## SLC25A26 Mitochondrial S-adenosylmethionine carrier protein, Homo sapiens

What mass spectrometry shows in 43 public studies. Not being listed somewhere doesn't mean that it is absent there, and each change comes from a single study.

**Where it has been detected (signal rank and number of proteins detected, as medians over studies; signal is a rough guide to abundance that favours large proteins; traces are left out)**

  germinal vesicle oocytes [#1100 of 6000 (1 study)]
  2-cell embryo [#1200 of 6100 (1 study)]
  blastocyst [#2000 of 5800 (1 study)]
  HaCaT cells [#2700 of 8400 (1 study)]
  KCNR cells [#3200 of 8700 (1 study)]
  CA1 region of hippocampus [#3000 of 5300 (1 study)]
  OV231 cells [#3800 of 7200 (1 study)]
  Mast97 cells [#4200 of 8700 (1 study)]
  hippocampus [#3300 of 5300 (1 study)]
  induced pluripotent stem cells [#4100 of 7900 (3 studies, 3700 to 6100)]
  HEK293 cells [#4000 of 7500 (3 studies, 4000 to 5200)]
  sperm [#3400 of 5000 (3 studies, 1400 to 4900)]
  SH-SY5Y cells [#4600 of 8700 (1 study)]
  OVCAR-3 cells [#4200 of 7300 (1 study)]
  293T cells [#4400 of 7600 (1 study)]
  heart left ventricle [#3700 of 5500 (1 study)]
  293T cells (Homo sapiens with Severe acute respiratory syndrome coronavirus 2) [#4500 of 7600 (1 study)]
  Huh7 cells [#4600 of 7600 (1 study)]
  MAST109 cells [#4900 of 8700 (1 study)]
  BE(2)-C cells [#4600 of 7400 (1 study)]
  Huh7 cells (Homo sapiens with Severe acute respiratory syndrome coronavirus 2) [#4700 of 7600 (1 study)]
  iPSC-derived endothelial cells [#4400 of 6700 (1 study)]
  proximal tubular epithelial cells [#4300 of 6400 (1 study)]
  HEK293T cells [#5100 of 8500 (3 studies, 1100 to 5100)]
  D283 Med cells [#5400 of 9600 (1 study)]
  iPSC-derived neurons [#4900 of 7600 (2 studies, 4400 to 5400)]
  prefrontal cortex [#5200 of 8500 (1 study)]
  N/TERT-1 keratinocytes [#4800 of 6900 (1 study)]
  HT-1080 cells [#5400 of 8900 (1 study)]
  LNCaP cells [#5500 of 8800 (1 study)]
  MIA PaCa-2 cells [#5400 of 8600 (1 study)]
  PC-3 cells [#5700 of 9000 (1 study)]
  A549 cells (Homo sapiens with Influenza A virus) [#5600 of 8600 (1 study)]
  SW1463 cells [#5900 of 8600 (1 study)]
  cultured cancer cells [#5800 of 8300 (1 study)]
  NCI-H660 cells [#6400 of 9500 (1 study)]

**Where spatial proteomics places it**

  mitochondrion [NCI-H1568 cells, NCI-H1975 cells]

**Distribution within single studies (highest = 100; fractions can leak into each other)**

  HCC1954 cells 100, HCC1569 cells 89, HCC1937 cells 73, LCC2 cells 49, down to SK-BR-3 cells 13
  BT-20 cells 100, SUM149PT cells 63, HCC1143 cells 59, HCC38 cells 59, down to HCC1419 cells 22

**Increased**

  alpha variant SARS-CoV-2 (7 days) vs not infected, in human Calu-3 lung adenocarcinoma cells: 1.5-fold (n=3)
  Inflachromene (5 days) vs untreated, in proliferative early-passage human IMR90 lung fibroblasts: 1.6-fold (n=3)
  DMAG-17 (3 days) vs untreated, in proliferative early-passage human IMR90 lung fibroblasts: 1.7-fold (n=3)
  Ngn2-induced neurons (18 days) vs hiPSCs, in human hiPSC-derived Ngn2-induced neurons vs human hiPSCs: 3.3-fold (n=2)
  day 60 vs day 5 of maturation, wild type, in human iPSC-derived cardiomyocytes: 3.3-fold (n=3)
  rosiglitazone vs DMSO (8 days), in in vitro differentiated human SGBS adipocytes: 1.5-fold (n=3)
  10 µM TBBPA vs DMSO (8 days), in in vitro differentiated human SGBS adipocytes: 1.6-fold (n=4)
  10 µM TCBPA vs DMSO (8 days), in in vitro differentiated human SGBS adipocytes: 1.6-fold (n=4)
  TBXT-inhibiting DARPin D4 vs control DARPin E3_5, both with non-targeting sgRNA, in human UM-Chor1 chordoma cells expressing Cas9: 1.8-fold (n=3)

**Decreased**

  SARS-CoV-2 infection (24 h) vs mock, in human Calu-3 cells: 1.4-fold (n=3)
  day 10 of neuronal differentiation vs undifferentiated iPSCs, in human KOLF2.1J iPSCs differentiated into neurons in culture: 1.5-fold (n=5)
  day 14 of neuronal differentiation vs undifferentiated iPSCs, in human KOLF2.1J iPSCs differentiated into neurons in culture: 1.7-fold (n=5)
  CL1-5 cell line vs CL1-0 cell line, in membrane proteins from human lung adenocarcinoma cell lines: 1.5-fold (n=3)
  EZH2 inhibitor vs DMSO, in human OCI-Ly18 diffuse large B cell lymphoma cells: quantified only in DMSO (n=4)
  48 h after enzymatic dissociation vs undissociated monolayer, in human induced pluripotent stem cell-derived retinal pigment epithelium monolayers: 1.3-fold (n=3)

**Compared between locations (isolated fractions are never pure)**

  membrane/organelle fraction vs cytosol, resting cells, in Homo sapiens CD4+ T cells: 7-fold higher (n=3)
  HUVECs vs iPSCs, in Homo sapiens: 5-fold lower (n=3)